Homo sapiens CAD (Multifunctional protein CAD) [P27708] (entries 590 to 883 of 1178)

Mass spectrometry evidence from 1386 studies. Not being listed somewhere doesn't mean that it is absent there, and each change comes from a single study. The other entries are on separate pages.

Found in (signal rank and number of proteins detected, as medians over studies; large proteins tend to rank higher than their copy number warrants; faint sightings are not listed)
HFF-1 cells (Homo sapiens with Monkeypox virus) [no. 950 of 3000 (1 study)]
fibroblasts (Homo sapiens with Human betaherpesvirus 5) [no. 1400 of 6900 (1 study)]
skin fibroblasts [no. 1100 of 4100 (9 studies, middle half 740 to 1300)]
skull bone marrow [no. 1100 of 4300 (1 study)]
iPSC-derived astrocytes [no. 1400 of 6800 (4 studies, 1000 to 2800)]
exocrine pancreas [no. 1300 of 5800 (2 studies, 1300 to 1400)]
leukemic stem/progenitor cells [no. 1500 of 7800 (1 study)]
SupT1 cells [no. 840 of 2300 (1 study)]
myoblasts [no. 910 of 2700 (2 studies, 670 to 1100)]
prefrontal cortex [no. 1600 of 8500 (1 study)]
H1975 cells [no. 980 of 3000 (1 study)]
vertebral bone marrow [no. 500 of 760 (1 study)]
MUTZ-3 cells [no. 1200 of 4200 (1 study)]
low-density neutrophils [no. 1000 of 3200 (1 study)]
astrocytes (Homo sapiens with Human immunodeficiency virus 1 with Severe acute respiratory syndrome coronavirus 2) [no. 1400 of 5600 (1 study)]
skin organoid epidermis [no. 1500 of 7100 (1 study)]
kidney cortex [no. 1400 of 6200 (1 study)]
AGS cells [no. 1300 of 5300 (3 studies, 790 to 1700)]
umbilical cord blood [no. 870 of 2200 (1 study)]
AMO-1 cells [no. 1200 of 3900 (2 studies, 1000 to 1300)]
macrophages [no. 1100 of 3600 (2 studies, 960 to 1300)]
HepG2 cells [no. 1400 of 6000 (20 studies, middle half 940 to 2100)]
skin dermal-epidermal junction [no. 570 of 920 (1 study)]
pancreatic islets [no. 1400 of 5800 (2 studies, 1300 to 1500)]
dermal fibroblasts [no. 1400 of 5300 (10 studies, middle half 740 to 1800)]
breast lobules [no. 570 of 900 (1 study)]
MDA-MB-435 cells [no. 860 of 2000 (1 study)]
liver metastasis [no. 1600 of 7000 (1 study)]
coronary artery smooth muscle cells [no. 1200 of 3600 (2 studies, 1100 to 1300)]
dermis [no. 970 of 2500 (2 studies, 850 to 1100)]
aortic smooth muscle cells [no. 1400 of 5300 (1 study)]
THP-1 cells (Homo sapiens with Mycobacterium marinum) [no. 1100 of 3100 (1 study)]
pancreatic ductal adenocarcinoma xenograft (Homo sapiens with Mus musculus) [no. 1000 of 2800 (1 study)]
myoblasts (Homo sapiens with Zika virus) [no. 1100 of 3300 (1 study)]
MDA-MB-415 cells [no. 1200 of 4000 (1 study)]
cytotrophoblast progenitor cells [no. 1100 of 2900 (1 study)]
pancreatic tumor [no. 1400 of 5100 (4 studies, 1200 to 2000)]
glioblastoma stem cells [no. 1200 of 3400 (1 study)]
colorectal adenoma [no. 1400 of 5200 (2 studies, 1300 to 1600)]
SK-BR-3 cells [no. 1500 of 5600 (3 studies, 190 to 2500)]
tonsil [no. 1400 of 5000 (1 study)]
vertebra [no. 1500 of 5700 (1 study)]
HMEC-1 cells [no. 1200 of 3300 (1 study)]
adipocytes [no. 1200 of 3700 (2 studies, 260 to 2200)]
HSC-6 cells [no. 1200 of 3200 (1 study)]
neutrophils [no. 1100 of 3100 (4 studies, 630 to 2000)]
brown adipocytes [no. 1100 of 3100 (1 study)]
bone marrow [no. 1300 of 3800 (2 studies, 590 to 2000)]
OMM2.5 cells [no. 1200 of 3400 (1 study)]
HFF cells infected with parasites (Toxoplasma gondii with Homo sapiens) [no. 1300 of 4000 (1 study)]
epidermal keratinocytes [no. 1100 of 2900 (3 studies, 490 to 1800)]
metastatic tumor [no. 950 of 2100 (1 study)]
KGN cells [no. 1300 of 4100 (3 studies, 680 to 1700)]
BPH1 cells [no. 840 of 1600 (1 study)]
brain organoids (Homo sapiens with Oropouche virus) [no. 1500 of 5200 (1 study)]
OCI cells [no. 1100 of 2900 (1 study)]
iPSC-derived macrophages [no. 1400 of 4500 (4 studies, 860 to 2000)]
colon mucosa [no. 1300 of 3700 (4 studies, 1100 to 1400)]
oral squamous cell carcinoma tissue [no. 890 of 1700 (1 study)]
PEO1 cells [no. 1700 of 6300 (1 study)]
maternal-fetal contact region [no. 760 of 1200 (1 study)]
monocyte-derived macrophages [no. 1700 of 5700 (7 studies, 1400 to 3000)]
HCC1937 cells [no. 1400 of 4100 (1 study)]
liver spheroids [no. 1700 of 5900 (1 study)]
iPSC-derived astrocytes (Homo sapiens with JC polyomavirus) [no. 1900 of 7600 (1 study)]
frontal lobe [no. 1200 of 3000 (1 study)]
MKN45 cells [no. 1100 of 2400 (1 study)]
3D bone model [no. 1300 of 3300 (1 study)]
B cells [no. 1200 of 2900 (3 studies, 1000 to 1600)]
VL-17A cells [no. 1800 of 6100 (1 study)]
epidermis [no. 1100 of 2300 (3 studies, 810 to 1300)]
ventricular zone [no. 1200 of 2600 (1 study)]
monocytes [no. 1200 of 2900 (4 studies, 1000 to 1600)]
meninges [no. 1300 of 3100 (1 study)]
stem cell-derived islets [no. 1600 of 4700 (1 study)]
thyroid gland [no. 1500 of 4100 (2 studies, 1400 to 1500)]
neuroepithelial stem cells [no. 1300 of 3200 (1 study)]
intermediate monocytes [no. 1500 of 4100 (1 study)]
sputum [no. 1200 of 2600 (1 study)]
telencephalic organoids [no. 1800 of 5900 (1 study)]
adrenal gland [no. 1900 of 6900 (2 studies, 1900 to 2000)]
bone marrow mesenchymal stromal cells [no. 1600 of 4800 (2 studies, 940 to 2300)]
epithelium overlying fibroblastic foci [no. 1200 of 2500 (1 study)]
microglia [no. 2000 of 7200 (1 study)]
sperm [no. 1600 of 4500 (6 studies, 360 to 3200)]
CD4+ CAR-T cells [no. 1800 of 5100 (1 study)]
tear fluid [no. 1400 of 3200 (2 studies, 1200 to 1600)]
cardiac microtissue [no. 1400 of 3300 (1 study)]
skin [no. 1500 of 3400 (9 studies, middle half 1200 to 1600)]
HCT-15 cells [no. 1900 of 5900 (2 studies, 490 to 3300)]
white matter [no. 1800 of 5200 (2 studies, 1400 to 2300)]
gingiva [no. 950 of 1400 (1 study)]
pancreatic tumor epithelium [no. 1400 of 3200 (1 study)]
anterior lens capsule [no. 1900 of 5500 (1 study)]
IMR-32 cells [no. 1400 of 3200 (1 study)]
iPSC-derived neural stem cells (Homo sapiens with Zika virus) [no. 980 of 1500 (1 study)]
monocyte-derived mature dendritic cells (Homo sapiens with Human alphaherpesvirus 1) [no. 1600 of 3900 (1 study)]
iPSC-derived neural stem cells (Homo sapiens with Dengue virus) [no. 990 of 1500 (1 study)]
oral squamous cell carcinoma [no. 1700 of 4600 (1 study)]
patient-derived glioblastoma cells [no. 1700 of 4100 (1 study)]
adipose tissue mast cells [no. 1400 of 3000 (1 study)]
myotubes [no. 1500 of 3500 (2 studies, 820 to 2300)]
jejunal mucosa [no. 2100 of 6400 (1 study)]
monocyte-derived mature dendritic cells (Homo sapiens with Human alphaherpesvirus 2) [no. 1600 of 3900 (1 study)]
skin mast cells [no. 1400 of 2900 (1 study)]
PANC-1 and stellate cell co-culture [no. 1200 of 2200 (1 study)]
aortic valve [no. 1700 of 3800 (1 study)]
cardiac organoids [no. 1900 of 5200 (2 studies, 1500 to 2300)]
H1944 cells [no. 1400 of 2700 (1 study)]
iPSC-derived dopaminergic neurons [no. 2600 of 8800 (1 study)]
kidney organoids [no. 1700 of 3800 (2 studies)]
mature monocyte-derived dendritic cells (Homo sapiens with human herpesvirus 2) [no. 1700 of 3800 (1 study)]
nasal mucosa [no. 1800 of 4000 (1 study)]
skeletal muscle fibers [no. 1500 of 2800 (2 studies, 1200 to 1800)]
granulosa cells [no. 1800 of 4000 (4 studies, 960 to 2400)]
ileum [no. 1700 of 3500 (1 study)]
head and neck squamous cell carcinoma tumor [no. 2800 of 9200 (1 study)]
meningioma [no. 1300 of 2100 (1 study)]
bronchoalveolar lavage fluid [no. 2000 of 4600 (1 study)]
thyroid [no. 1300 of 1900 (1 study)]
heart [no. 1500 of 2800 (1 study)]
high-grade glioma [no. 1800 of 3500 (2 studies, 1100 to 2400)]
CD8+ T cell clones [no. 1600 of 2800 (1 study)]
nasal epithelium ALI culture (Homo sapiens with Severe acute respiratory syndrome coronavirus 2) [no. 2000 of 4300 (1 study)]
C3A cells [no. 1800 of 3400 (1 study)]
uterine fluid [no. 1500 of 2400 (1 study)]
double-positive cells [no. 2400 of 5800 (1 study)]
nasal epithelium ALI culture [no. 2100 of 4300 (1 study)]
carotid atherosclerotic plaque [no. 2100 of 4400 (1 study)]
CuFi-5 cells [no. 1900 of 3700 (1 study)]
ascending colon [no. 1500 of 2300 (1 study)]
induced hepatocytes [no. 2500 of 5900 (1 study)]
liver [no. 2200 of 4800 (18 studies, middle half 1500 to 2800)]
iPSC-derived midbrain dopaminergic neurons [no. 2700 of 6800 (2 studies, 1500 to 3900)]
gingival crevicular fluid (Homo sapiens with microbial community) [no. 1600 of 2500 (1 study)]
kidney tubules [no. 2300 of 5000 (1 study)]
honeycomb cyst airway [no. 2000 of 3500 (1 study)]
pancreatic β-like cell spheroids [no. 1600 of 2400 (1 study)]
primary hepatocytes [no. 2500 of 5400 (2 studies, 2300 to 2700)]
cortical plate [no. 1700 of 2600 (1 study)]
differentiated neurons [no. 2000 of 3200 (1 study)]
mitral valve [no. 1900 of 3000 (1 study)]
urinary bladder [no. 2400 of 4600 (1 study)]
jejunal enterocytes [no. 2800 of 6200 (1 study)]
N/TERT-1 keratinocytes [no. 2900 of 6900 (1 study)]
temporal artery [no. 2300 of 4200 (1 study)]
hepatocytes [no. 2300 of 4100 (5 studies, 1700 to 3000)]
olfactory bulb [no. 2000 of 3000 (2 studies, 1800 to 2200)]
tumor-associated macrophages [no. 2500 of 4700 (2 studies, 870 to 4100)]
neurons [no. 2800 of 5800 (1 study)]
paraganglioma [no. 2200 of 3500 (1 study)]
substantia nigra [no. 2700 of 5200 (1 study)]
colon submucosa/wall [no. 2100 of 3000 (1 study)]
Purkinje cells [no. 2300 of 3400 (1 study)]
intracellular in epithelial cells (Pseudomonas aeruginosa with Homo sapiens) [no. 2500 of 4200 (1 study)]
QH cells [no. 2300 of 3500 (1 study)]
SCC-25 cells [no. 2300 of 3300 (1 study)]
thoracic aorta [no. 3300 of 6800 (1 study)]
brainstem [no. 2600 of 4000 (1 study)]
occipital artery [no. 2700 of 4200 (1 study)]
rectal cancer [no. 2600 of 4000 (1 study)]
hippocampus [no. 2900 of 4700 (2 studies, 2500 to 3200)]
hippocampal graft (Homo sapiens with Mus musculus) [no. 3600 of 7600 (1 study)]
pheochromocytoma cells [no. 2500 of 3600 (1 study)]
CA1 region of hippocampus [no. 3100 of 5300 (1 study)]
cerebellum [no. 2600 of 3800 (1 study)]
bile duct [no. 3000 of 4600 (1 study)]
cerebral cortex [no. 3300 of 5500 (1 study)]
heart left ventricle [no. 3700 of 6800 (2 studies, 3300 to 4100)]
dentate gyrus [no. 3400 of 4900 (1 study)]
right atrium [no. 3600 of 5200 (1 study)]

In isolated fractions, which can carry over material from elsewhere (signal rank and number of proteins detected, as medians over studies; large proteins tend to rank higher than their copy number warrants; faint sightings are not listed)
HEK293T cells, extracellular vesicles [no. 36 of 2100 (3 studies, 35 to 520)]
HEK293T cells, FUS droplets [no. 40 of 2400 (1 study)]
MDA-MB-231 cells, sheddome supernatant [no. 52 of 2100 (1 study)]
MOLM-13 cells, mitochondria [no. 57 of 2100 (1 study)]
fibroblasts, cytosol [no. 99 of 6100 (1 study)]
K562 cells, NP-40-soluble fraction [no. 96 of 5400 (1 study)]
fibroblasts, cytosol (Homo sapiens with Murine respirovirus) [no. 110 of 5900 (1 study)]
liver, RIPA-insoluble fraction [no. 56 of 1600 (1 study)]
K562 cells, lysosomal insoluble fraction [no. 88 of 3600 (1 study)]
MT-2 cells, culture medium (Homo sapiens with human T-lymphotropic virus 1) [no. 44 of 830 (1 study)]
keratinocytes, integrin adhesion complexes [no. 69 of 1500 (1 study)]
H522 cells, culture medium [no. 68 of 1300 (1 study)]
primary NK cells, extracellular vesicles [no. 83 of 1700 (1 study)]
H1975 cells, culture medium [no. 69 of 1200 (1 study)]
ARH-77 cells, cell surface [no. 100 of 2500 (1 study)]
breast fibroblasts, extracellular vesicles [no. 73 of 1100 (1 study)]
HEK293T cells, microsomes [no. 190 of 6400 (1 study)]
LAPC-4 cells, extracellular vesicles [no. 190 of 5600 (1 study)]
HEK293 cells, polysome fractions 11-20 [no. 120 of 2300 (1 study)]
H1703 cells, culture medium [no. 85 of 1100 (1 study)]
HEK293 cells, soluble fraction [no. 170 of 4300 (1 study)]
HCT116 cells, cytoplasm [no. 140 of 3000 (2 studies, 46 to 240)]
pancreatic cancer cell lines, culture medium [no. 170 of 4100 (1 study)]
Ewing sarcoma xenograft tumors, plasma membrane (Homo sapiens with Mus musculus) [no. 120 of 1800 (1 study)]
C-33 A cells, cytoplasm [no. 140 of 2300 (1 study)]
SW1573 cells, culture medium [no. 89 of 970 (1 study)]
H1299 cells, nuclear inclusions [no. 170 of 3300 (1 study)]
PNT2 cells, membranes [no. 160 of 3000 (1 study)]
DiFi cells, extracellular nanoparticles [no. 110 of 1300 (1 study)]
HEK293 cells, cytosol [no. 150 of 2200 (2 studies, 110 to 180)]
U2OS cells, SDS-insoluble fraction [no. 100 of 1000 (1 study)]
liver, RIPA-soluble fraction [no. 160 of 2200 (1 study)]
PC-3 cells, extracellular vesicles [no. 200 of 3600 (1 study)]
KOPN-8 cells, cell surface [no. 160 of 2100 (1 study)]
metastatic melanoma tissue, extracellular vesicles [no. 270 of 6000 (1 study)]
lung cancer cell lines, culture medium [no. 220 of 4100 (1 study)]
RPMI 8226 cells, cell surface [no. 190 of 2900 (2 studies, 140 to 250)]
HBEC34-KT cells, culture medium [no. 260 of 5000 (1 study)]
MDA-MB-231 cells, culture medium [no. 200 of 2800 (2 studies, 83 to 320)]
plasma cells, cell surface [no. 230 of 3500 (1 study)]
trophectoderm stem cells, nanovesicles [no. 180 of 2100 (1 study)]
MIA PaCa-2 cells, cell surface [no. 140 of 1300 (1 study)]
cancer-associated fibroblasts, culture medium [no. 250 of 4100 (1 study)]
T128 cells, cell surface [no. 210 of 2800 (1 study)]
colorectal cancer cell lines, culture medium [no. 250 of 4100 (1 study)]
EBV B lymphoblastoid cells, cell surface [no. 210 of 2700 (1 study)]
Jurkat cells, extracellular vesicles [no. 220 of 3100 (2 studies, 200 to 240)]
BV-173 cells, cell surface [no. 200 of 2500 (1 study)]
BEL-1 cells, cell surface [no. 200 of 2300 (1 study)]
glioblastoma cells, culture medium [no. 200 of 2300 (1 study)]
RS4;11 cells, cell surface [no. 220 of 2600 (1 study)]
U937 cells, culture medium [no. 200 of 2100 (1 study)]
TOM-1 cells, cell surface [no. 210 of 2300 (1 study)]
iPSC-derived cortical neurons, insoluble fraction [no. 250 of 3200 (1 study)]
L363 cells, cell surface [no. 250 of 3000 (1 study)]
HEK293F cells, cytoplasm [no. 350 of 5700 (1 study)]
Caco-2 cells, extracellular vesicles [no. 190 of 1700 (1 study)]
myotubes, culture medium [no. 240 of 2500 (1 study)]
LoVo cells, extracellular vesicles [no. 220 of 2000 (1 study)]
MIA PaCa-2 cells, membranes [no. 240 of 2300 (1 study)]
IMR-90 cells, insoluble fraction [no. 420 of 7300 (1 study)]
Expi293F cells, extracellular vesicles [no. 270 of 2900 (1 study)]
MDA-MB-231 cells, extracellular vesicles [no. 220 of 1900 (3 studies, 37 to 360)]
MDA-MB-468 cells, culture medium [no. 250 of 2400 (1 study)]
A3.01 cells, extracellular vesicles [no. 140 of 770 (1 study)]
NCI-H358 cells in decellularized lung scaffold, extracellular matrix extract (Homo sapiens with Rattus norvegicus) [no. 280 of 3000 (1 study)]
NGP cells, plasma membrane [no. 380 of 5500 (1 study)]
SEM cells, cell surface [no. 250 of 2400 (1 study)]
HCT116 cells, extracellular vesicles [no. 220 of 1800 (1 study)]
rhabdomyosarcoma cells, membranes [no. 370 of 4500 (1 study)]
REH cells, cell surface [no. 260 of 2300 (1 study)]
MT-2 cells, extracellular vesicles (Homo sapiens with human T-lymphotropic virus 1) [no. 130 of 570 (1 study)]
MCF-7 cells, extracellular vesicles [no. 260 of 2100 (3 studies, 120 to 690)]
SW480 cells, extracellular vesicles [no. 230 of 1600 (2 studies, 180 to 290)]
HEK293T cells, REEP5-positive ER membrane vesicles [no. 360 of 3700 (1 study)]
HEK293 cells, polysome fractions 9-10 [no. 320 of 2900 (1 study)]
K562 cells, extracellular vesicles [no. 250 of 1700 (2 studies, 190 to 300)]
MEG-01 cells, secretome [no. 290 of 2300 (1 study)]
MIHA cells, extracellular vesicles [no. 260 of 1800 (1 study)]
fetal cortex cerebroids, insoluble extracellular matrix fraction [no. 310 of 2500 (1 study)]
SUP-B15 cells, cell surface [no. 310 of 2300 (1 study)]
kidney organoids, extracellular matrix [no. 380 of 3500 (1 study)]
kidney organoids, cellular fraction [no. 410 of 4100 (1 study)]
KE-37 cells, centrosomes [no. 370 of 3000 (1 study)]
HPDE cells, culture medium [no. 300 of 2000 (1 study)]
KG-1a cells, SMA-resistant membranes [no. 360 of 2700 (1 study)]
HCT116 cells, membranes [no. 390 of 3100 (2 studies, 110 to 680)]
MOLM-14 cells, extracellular vesicles [no. 400 of 2800 (1 study)]
PANC-1 cells, culture medium [no. 300 of 1600 (1 study)]
naive pluripotent stem cells, chromatin [no. 570 of 5600 (1 study)]
brain microvascular endothelial cells, extracellular vesicles [no. 310 of 1500 (1 study)]
RL95-2 cells, extracellular vesicles [no. 300 of 1400 (1 study)]
foreskin fibroblasts, cytoplasm [no. 610 of 5900 (1 study)]
breast cancer bone metastatic cells, Dact1 condensates [no. 260 of 1100 (1 study)]
PANC-1 cells, extracellular vesicles [no. 410 of 2500 (1 study)]
engineered vascular tissue, ECM-enriched extract (guanidine) [no. 730 of 7800 (1 study)]
fibroblasts, organelles (Homo sapiens with Murine respirovirus) [no. 690 of 6700 (1 study)]
trophectoderm stem cells, extracellular vesicles [no. 400 of 2300 (1 study)]
HFFF-TERT fibroblasts, cell surface [no. 300 of 1200 (1 study)]
COLO 205 cells, extracellular vesicles [no. 400 of 2100 (1 study)]
PANC-1 cells, cell surface [no. 340 of 1400 (1 study)]
NCI-H358 tumoroids, extracellular matrix extract [no. 460 of 2500 (1 study)]
virions (Human betaherpesvirus 5 with Homo sapiens) [no. 440 of 2300 (2 studies, 410 to 470)]
BLaER1 cells, chromatin [no. 640 of 4800 (1 study)]
Caco-2 cells, culture medium [no. 440 of 2200 (1 study)]
angular gyrus, sarkosyl-insoluble fraction [no. 820 of 7500 (1 study)]
HT-29 cells, extracellular vesicles [no. 460 of 2300 (1 study)]
SK-BR-3 cells, membranes [no. 480 of 2500 (1 study)]
MDA-MB-231 cells, cytosol [no. 640 of 4200 (1 study)]
Jurkat cells, SMA-resistant membranes [no. 380 of 1500 (1 study)]
LNCaP cells, extracellular vesicles [no. 620 of 3800 (1 study)]
SH-SY5Y cells, mitochondria [no. 540 of 3000 (1 study)]
MDS-L cells, nucleus [no. 490 of 2400 (1 study)]
HT-1197 cells, amyloid fraction [no. 390 of 1500 (1 study)]
lung adenocarcinoma cell lines, membranes [no. 480 of 2200 (1 study)]
iPSC-derived cardiac fibroblast matrix, decellularized extracellular matrix [no. 770 of 5700 (1 study)]
fibroblasts, organelles [no. 850 of 6700 (1 study)]
apoptotic bodies, extracellular vesicles [no. 500 of 2200 (1 study)]
breast adipose tissue, extracellular vesicles [no. 500 of 2300 (1 study)]
N/TERT keratinocytes, cell surface [no. 570 of 2800 (1 study)]
LS1034 cells, culture medium [no. 800 of 5700 (1 study)]
RT4 cells, amyloid fraction [no. 380 of 1300 (1 study)]
HepG2 cells, mitochondria [no. 440 of 1700 (1 study)]